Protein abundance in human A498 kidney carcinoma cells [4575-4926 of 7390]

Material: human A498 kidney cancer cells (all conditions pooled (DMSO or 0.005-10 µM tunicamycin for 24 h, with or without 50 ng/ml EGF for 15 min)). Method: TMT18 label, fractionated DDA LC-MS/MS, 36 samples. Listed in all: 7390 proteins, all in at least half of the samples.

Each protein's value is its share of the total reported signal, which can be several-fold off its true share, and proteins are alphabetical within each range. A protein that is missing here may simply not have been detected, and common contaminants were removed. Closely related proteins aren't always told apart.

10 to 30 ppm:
Mth938 domain-containing protein (AAMDC); Phospholipid-transporting ATPase ABCA1 (ABCA1); Peroxisomal acyl-coenzyme A oxidase 3 (ACOX3); Acetyl-coenzyme A synthetase 2-like, mitochondrial (ACSS1); Adenylate kinase isoenzyme 6 (AK6); A-kinase anchor protein 17A (AKAP17A); Proline-rich AKT1 substrate 1 (AKT1S1); Aldehyde dehydrogenase family 3 member B1 (ALDH3B1); Ankyrin-1 (ANK1); Ankyrin repeat and IBR domain-containing protein 1 (ANKIB1); AP-1 complex subunit gamma-like 2 (AP1G2); Apoptotic protease-activating factor 1 (APAF1); Amyloid beta precursor like protein 2 (APLP2).
Arf-GAP with Rho-GAP domain, ANK repeat and PH domain-containing protein 3 (ARAP3); Rho guanine nucleotide exchange factor 18 (ARHGEF18); AT-rich interactive domain-containing protein 1B (ARID1B); AT-rich interactive domain-containing protein 2 (ARID2); Protein ARK2N (ARK2N); ADP-ribosylation factor-like protein 6-interacting protein 6 (ARL6IP6); Beta-arrestin-1 (ARRB1); Beta-arrestin-2 (ARRB2); Arylsulfatase D (ARSD); Histone chaperone ASF1A (ASF1A); Arginyl-tRNA--protein transferase 1 (ATE1); Autophagy-related protein 13 (ATG13); Autophagy protein 5 (ATG5).
Renin receptor (ATP6AP2); V-type proton ATPase subunit D (ATP6V1D); Copper-transporting ATPase 1 (ATP7A); Aurora kinase B (AURKB); Beta-1,4-galactosyltransferase 4 (B4GALT4); Bcl2-associated agonist of cell death (BAD); Bromodomain adjacent to zinc finger domain protein 1A (BAZ1A); HMG box transcription factor BBX (BBX); B-cell CLL/lymphoma 9-like protein (BCL9L); BET1 homolog (BET1); BET1-like protein (BET1L); Bromodomain and WD repeat-containing protein 1 (BRWD1); BTB/POZ domain-containing protein 2 (BTBD2).
Uncharacterized protein C11orf98 (C11orf98); Calcium-dependent secretion activator 2 (CADPS2); Calcium/calmodulin-dependent protein kinase kinase 2 (CAMKK2); Caspase-10 (CASP10); Caveolin-2 (CAV2); Mitochondrial potassium channel (CCDC51); Cerebral cavernous malformations 2 protein (CCM2); Cyclin-Y-like protein 1 (CCNYL1/CCNY); Cadherin-17 (CDH17); Cyclin-dependent kinase inhibitor 1B (CDKN1B); Cerebellar degeneration-related protein 2-like (CDR2L); Major centromere autoantigen B (CENPB); Centrosomal protein of 41 kDa (CEP41).
Centrosomal protein of 44 kDa (CEP44); Cingulin-like protein 1 (CGNL1); Cell growth regulator with EF hand domain protein 1 (CGREF1); Charged multivesicular body protein 4c (CHMP4C); Inhibitor of nuclear factor kappa-B kinase subunit alpha (CHUK); Protein capicua homolog (CIC); Calmin (CLMN); Mitochondrial disaggregase (CLPB); COX assembly mitochondrial protein 2 homolog (CMC2); CCR4-NOT transcription complex subunit 7 (CNOT7); Contactin-associated protein 1 (CNTNAP1); Cytochrome c oxidase assembly factor 4 homolog, mitochondrial (COA4); Collagen alpha-1(IV) chain (COL4A1).
Coronin-1A (CORO1A); Cytochrome c oxidase assembly protein COX20, mitochondrial (COX20); Cytochrome c oxidase subunit 7A2, mitochondrial (COX7A2); CBP80/20-dependent translation initiation factor (CTIF); Cytoplasmic tRNA 2-thiolation protein 2 (CTU2); Cytochrome b-245 chaperone 1 (CYBC1); Ubiquitin carboxyl-terminal hydrolase CYLD (CYLD); D-2-hydroxyglutarate dehydrogenase, mitochondrial (D2HGDH); DCN1-like protein 5 (DCUN1D5); ATP-dependent RNA helicase DDX19B (DDX19B); Probable ATP-dependent RNA helicase DDX49 (DDX49); Deoxyguanosine kinase, mitochondrial (DGUOK); Dehydrogenase/reductase SDR family member 7B (DHRS7B).
ATP-dependent RNA helicase DHX33 (DHX33); Disks large homolog 3 (DLG3); Dynein axonemal heavy chain 5 (DNAH5); DnaJ homolog subfamily B member 14 (DNAJB14); DnaJ homolog subfamily C member 12 (DNAJC12); Deoxynucleotidyltransferase terminal-interacting protein 1 (DNTTIP1); Dedicator of cytokinesis protein 9 (DOCK9); Cytoplasmic dynein 2 heavy chain 1 (DYNC2H1); Dynein light chain 2, cytoplasmic (DYNLL2); E2F-associated phosphoprotein (EAPP); Receptor-binding cancer antigen expressed on SiSo cells (EBAG9); Elongation factor-like GTPase 1 (EFL1); Elongator complex protein 4 (ELP4).
Mammalian ependymin-related protein 1 (EPDR1); Endoplasmic reticulum metallopeptidase 1 (ERMP1); 40-kDa huntingtin-associated protein (F8A1); Fanconi anemia group D2 protein (FANCD2); FAST kinase domain-containing protein 5, mitochondrial (FASTKD5); rRNA-processing protein FCF1 homolog (FCF1); Tyrosine-protein kinase Fer (FER); Formin-binding protein 4 (FNBP4); Fos-related antigen 2 (FOSL2); FAD-dependent oxidoreductase domain-containing protein 1 (FOXRED1); tRNA (cytidine(32)/guanosine(34)-2'-O)-methyltransferase (FTSJ1); Frataxin, mitochondrial (FXN); GRB2-associated-binding protein 1 (GAB1).
Galactosylceramide sulfotransferase (GAL3ST1); Galactose mutarotase (GALM); ADP-ribosylation factor-binding protein GGA3 (GGA3); Vitamin K-dependent gamma-carboxylase (GGCX); DNA replication complex GINS protein PSF2 (GINS2); Glioma pathogenesis-related protein 1 (GLIPR1); Guanine nucleotide-binding protein subunit alpha-12 (GNA12); Guanine nucleotide-binding protein subunit beta-like protein 1 (GNB1L); Guanine nucleotide-binding protein G(I)/G(S)/G(O) subunit gamma-2 (GNG2); Guanine nucleotide-binding protein-like 3-like protein (GNL3L); Glucosamine 6-phosphate N-acetyltransferase (GNPNAT1); Vesicle transport protein GOT1B (GOLT1B); EKC/KEOPS complex subunit GON7 (GON7).
Glycerol-3-phosphate acyltransferase 4 (GPAT4); G patch domain-containing protein 2 (GPATCH2); Protein GPR108 (GPR108); G-protein coupled receptor family C group 5 member B (GPRC5B); Glutathione S-transferase C-terminal domain-containing protein (GSTCD); Guanylate cyclase soluble subunit alpha-1 (GUCY1A1); GDNF-inducible zinc finger protein 1 (GZF1); Histone H1.4 (H1-4); Very-long-chain (3R)-3-hydroxyacyl-CoA dehydratase 2 (HACD2); HAUS augmin-like complex subunit 3 (HAUS3); HAUS augmin-like complex subunit 5 (HAUS5); HAUS augmin-like complex subunit 7 (HAUS7); HAUS augmin-like complex subunit 8 (HAUS8).
HCLS1-associated protein X-1 (HAX1); Protein deacetylase HDAC6 (HDAC6); Hepatoma-derived growth factor-related protein 3 (HDGFL3); Probable E3 ubiquitin-protein ligase HECTD4 (HECTD4); Abasic site processing protein HMCES (HMCES); High mobility group protein 20A (HMG20A); 4-hydroxy-2-oxoglutarate aldolase, mitochondrial (HOGA1); GTPase HRas (HRAS); Interferon-induced protein with tetratricopeptide repeats 5 (IFIT5); Intraflagellar transport protein 172 homolog (IFT172); Intraflagellar transport protein 25 homolog (IFT25); SOSS complex subunit C (INIP); Integrator complex subunit 12 (INTS12).
Integrator complex subunit 14 (INTS14); Integrator complex subunit 8 (INTS8); Importin-8 (IPO8); Interleukin-1 receptor-associated kinase 1 (IRAK1); Iron-responsive element-binding protein 2 (IREB2); Interferon-stimulated 20 kDa exonuclease-like 2 (ISG20L2); Histone acetyltransferase KAT7 (KAT7); Histone acetyltransferase KAT8 (KAT8); Kelch repeat and BTB domain-containing protein 2 (KBTBD2); BTB/POZ domain-containing protein KCTD15 (KCTD15); Lysine-specific demethylase 5C (KDM5C); Alpha-ketoglutarate dehydrogenase component 4 (KGD4); Putative monooxygenase p33MONOX (KIAA1191).
Kinesin-associated protein 3 (KIFAP3); Krev interaction trapped protein 1 (KRIT1); Protein KTI12 homolog (KTI12); La-related protein 1B (LARP1B); Protein LBH (LBH); Lipase maturation factor 2 (LMF2); Leucine-rich repeat-containing protein 57 (LRRC57); Volume-regulated anion channel subunit LRRC8D (LRRC8D); Volume-regulated anion channel subunit LRRC8E (LRRC8E); Lipolysis-stimulated lipoprotein receptor (LSR); Complex III assembly factor LYRM7 (LYRM7); Leucine zipper putative tumor suppressor 2 (LZTS2); Macoilin (MACO1).
Mannosyl-oligosaccharide 1,2-alpha-mannosidase IB (MAN1A2); Mitogen-activated protein kinase kinase kinase 21 (MAP3K21); Mitogen-activated protein kinase 7 (MAPK7); Protein max (MAX); Nucleotidyltransferase MB21D2 (MB21D2); Acyl-coenzyme A thioesterase MBLAC2 (MBLAC2); Muscleblind-like protein 2 (MBNL2); Methylmalonyl-CoA epimerase, mitochondrial (MCEE); Mapk-regulated corepressor-interacting protein 1 (MCRIP1); Mediator of RNA polymerase II transcription subunit 17 (MED17); Mediator of RNA polymerase II transcription subunit 24 (MED24); Mediator of RNA polymerase II transcription subunit 8 (MED8); Myocyte-specific enhancer factor 2D (MEF2D).
N(6)-adenosine-methyltransferase non-catalytic subunit METTL14 (METTL14); Major facilitator superfamily domain-containing protein 10 (MFSD10); MAP kinase-interacting serine/threonine-protein kinase 1 (MKNK1); MLX-interacting protein (MLXIP); Malonyl-CoA decarboxylase, mitochondrial (MLYCD); rRNA methyltransferase 1, mitochondrial (MRM1); Large ribosomal subunit protein mL54 (MRPL54); Metastasis-associated protein MTA3 (MTA3); Microtubule cross-linking factor 2 (MTCL2); Mitochondrial fission regulator 1-like (MTFR1L); Phosphatidylinositol-3,5-bisphosphate 3-phosphatase MTMR2 (MTMR2); N-alpha-acetyltransferase 30 (NAA30); ATP-dependent (S)-NAD(P)H-hydrate dehydratase (NAXD).
Condensin-2 complex subunit H2 (NCAPH2); Nicastrin (NCSTN); H/ACA ribonucleoprotein complex subunit 3 (NOP10); Nuclear receptor 2C2-associated protein (NR2C2AP); Non-structural maintenance of chromosomes element 3 homolog (NSMCE3); 5-cytosine rRNA methyltransferase NSUN4 (NSUN4); 5'-nucleotidase domain-containing protein 2 (NT5DC2); NudC domain-containing protein 2 (NUDCD2); Tudor-interacting repair regulator protein (NUDT16L1); Kinetochore protein Nuf2 (NUF2); Nucleoporin NUP42 (NUP42); 2'-5'-oligoadenylate synthase 2 (OAS2); Oxysterol-binding protein-related protein 1 (OSBPL1A).
Osteopetrosis-associated transmembrane protein 1 (OSTM1); Esterase OVCA2 (OVCA2); Oxidation resistance protein 1 (OXR1); 3-oxoacyl-[acyl-carrier-protein] synthase, mitochondrial (OXSM); Protein-L-isoaspartate O-methyltransferase domain-containing protein 1 (PCMTD1); Proprotein convertase subtilisin/kexin type 5 (PCSK5); Plasmanylethanolamine desaturase 1 (PEDS1); Peroxisomal membrane protein PEX13 (PEX13); Peroxisomal targeting signal 1 receptor (PEX5); Geranylgeranyl transferase type-1 subunit beta (PGGT1B); E3 ubiquitin-protein ligase Praja-1 (PJA1); 1-phosphatidylinositol 4,5-bisphosphate phosphodiesterase delta-3 (PLCD3); Pleckstrin homology domain-containing family F member 1 (PLEKHF1).
Phospholipid scramblase 3 (PLSCR3); Plexin domain-containing protein 2 (PLXDC2); Mismatch repair endonuclease PMS2 (PMS2); Arginine/serine-rich protein PNISR (PNISR); DNA polymerase alpha catalytic subunit (POLA1); DNA polymerase beta (POLB); DNA polymerase delta subunit 3 (POLD3); DNA-directed RNA polymerase III subunit RPC5 (POLR3E); Nuclear envelope pore membrane protein POM 121C (POM121C/POM121); Ribonuclease P protein subunit p20 (POP7); Serine/threonine-protein phosphatase PP1-gamma catalytic subunit (PPP1CC); Serine/threonine-protein phosphatase 2A regulatory subunit B'' subunit alpha (PPP2R3A); PRA1 family protein 2 (PRAF2).
Phosphatidylinositol 3,4,5-trisphosphate 3-phosphatase and dual-specificity protein phosphatase PTEN (PTEN); Pumilio homolog 2 (PUM2); Glutaminyl-peptide cyclotransferase-like protein (QPCTL); Glutamyl-tRNA(Gln) amidotransferase subunit A, mitochondrial (QRSL1); GEL complex subunit OPTI (RAB5IF); Ras-related protein Rab-6B (RAB6B); RalA-binding protein 1 (RALBP1); RNA guanine-N7 methyltransferase activating subunit (RAMAC/RAMACL); RNA-binding protein 5 (RBM5); REST corepressor 1 (RCOR1); Receptor expression-enhancing protein 4 (REEP4); RELT-like protein 1 (RELL1); MHC class II regulatory factor RFX1 (RFX1).
Regulator of G-protein signaling 3 (RGS3); Guanine nucleotide exchange factor subunit RIC1 (RIC1); Antiviral innate immune response receptor RIG-I (RIGI); E3 ubiquitin-protein ligase RNF113A (RNF113A); E3 ubiquitin-protein ligase RNF181 (RNF181); E3 ubiquitin-protein ligase RNF185 (RNF185); Ribose-5-phosphate isomerase (RPIA); Ribonuclease P protein subunit p40 (RPP40); Serine/Arginine-related protein 53 (RSRC1); Reticulon-1 (RTN1); Protein Smaug homolog 2 (SAMD4B); Sterile alpha motif domain-containing protein 9-like (SAMD9L); Small COPII coat GTPase SAR1B (SAR1B).
Selenocysteine lyase (SCLY); Protein SCO2 homolog, mitochondrial (SCO2); Succinate dehydrogenase assembly factor 4, mitochondrial (SDHAF4); Selenoprotein M (SELENOM); Sentrin-specific protease 1 (SENP1); O-phosphoseryl-tRNA(Sec) selenium transferase (SEPSECS); Histone-lysine N-methyltransferase SETD2 (SETD2); Serine/threonine-protein kinase Sgk2 (SGK2); SH3 domain-binding protein 2 (SH3BP2); SHC SH2 domain-binding protein 1 (SHCBP1); Solute carrier family 12 member 2 (SLC12A2); Solute carrier family 22 member 3 (SLC22A3); Mitochondrial glutathione transporter SLC25A40 (SLC25A40).
Acetyl-coenzyme A transporter 1 (SLC33A1); Zinc transporter ZIP6 (SLC39A6); Sodium- and chloride-dependent taurine transporter (SLC6A6); Sodium/calcium exchanger 1 (SLC8A1); SWI/SNF-related matrix-associated actin-dependent regulator of chromatin subfamily D member 1 (SMARCD1); Structural maintenance of chromosomes protein 6 (SMC6); Telomerase-binding protein EST1A (SMG6); Histone-lysine N-methyltransferase SMYD3 (SMYD3); U4/U6.U5 small nuclear ribonucleoprotein 27 kDa protein (SNRNP27); Mitochondrial inner membrane m-AAA protease component paraplegin (SPG7); Spindlin-1 (SPIN1); Protein spinster homolog 1 (SPNS1); Signal recognition particle 19 kDa protein (SRP19).
StAR-related lipid transfer protein 13 (STARD13); Stimulator of interferon genes protein (STING1); Serine/threonine-protein kinase 17A (STK17A); Stonin-2 (STON2); Syntaxin-12 (STX12); Syntaxin-16 (STX16); Syntaxin-6 (STX6); Sin3 histone deacetylase corepressor complex component SDS3 (SUDS3); Transforming acidic coiled-coil-containing protein 2 (TACC2); Transcription initiation factor TFIID subunit 9B (TAF9B/TAF9); Transport and Golgi organization protein 6 homolog (TANGO6); TBC1 domain family member 2B (TBC1D2B); Transcription factor 20 (TCF20).
Tudor domain-containing protein 3 (TDRD3); Trimethylguanosine synthase (TGS1); Acyl-coenzyme A thioesterase THEM4 (THEM4); TIR domain-containing adapter molecule 2 (TICAM2/TMED7); Translation machinery-associated protein 7 (TMA7/TMA7B); Transmembrane and coiled-coil domain-containing protein 3 (TMCO3); Transmembrane protein 126A (TMEM126A); Transmembrane protein 131 (TMEM131); Transmembrane protein 65 (TMEM65); Transmembrane and ubiquitin-like domain-containing protein 1 (TMUB1); BTB/POZ domain-containing adapter for CUL3-mediated RhoA degradation protein 2 (TNFAIP1); DNA topoisomerase 2-binding protein 1 (TOPBP1); EKC/KEOPS complex subunit TP53RK (TP53RK).
TRAF3-interacting protein 1 (TRAF3IP1); E3 ubiquitin-protein ligase TRAF7 (TRAF7); Trafficking protein particle complex subunit 1 (TRAPPC1); Trafficking protein particle complex subunit 13 (TRAPPC13); Trafficking protein particle complex subunit 2-like protein (TRAPPC2L); Tetraspanin-9 (TSPAN9); U5 small nuclear ribonucleoprotein TSSC4 (TSSC4); Alpha-tocopherol transfer protein-like (TTPAL); Speckle targeted PIP5K1A-regulated poly(A) polymerase (TUT1); Ubiquitin-ribosomal protein eL40 fusion protein (UBA52/UBB/UBC); Ubiquitin-conjugating enzyme E2 S (UBE2S); Ubiquitin-like protein 7 (UBL7); Ubinuclein-2 (UBN2).
Regulator of nonsense transcripts 3B (UPF3B); Upstream stimulatory factor 2 (USF2); Protein UXT (UXT); Versican core protein (VCAN); Vascular endothelial zinc finger 1 (VEZF1); Intermembrane lipid transfer protein VPS13D (VPS13D); Vesicle transport through interaction with t-SNAREs homolog 1B (VTI1B); WD repeat-containing protein 37 (WDR37); WD repeat-containing protein 47 (WDR47); WD repeat, SAM and U-box domain-containing protein 1 (WDSUB1); Xin actin-binding repeat-containing protein 2 (XIRP2); Solute carrier family 53 member 1 (XPR1); 3'-5' RNA helicase YTHDC2 (YTHDC2).
Zinc finger and BTB domain-containing protein 7B (ZBTB7B); Zinc finger CCHC domain-containing protein 9 (ZCCHC9); Protein zer-1 homolog (ZER1); AN1-type zinc finger protein 2B (ZFAND2B); AN1-type zinc finger protein 6 (ZFAND6); Zinc finger C3H1 domain-containing protein (ZFC3H1); Zinc finger protein 384 (ZNF384); Zinc finger protein 460 (ZNF460); Zinc finger protein 609 (ZNF609); Zinc finger protein 618 (ZNF618); Zinc finger protein 706 (ZNF706); Zinc finger protein 830 (ZNF830); Protein zwilch homolog (ZWILCH).
Protein zyg-11 homolog B (ZYG11B).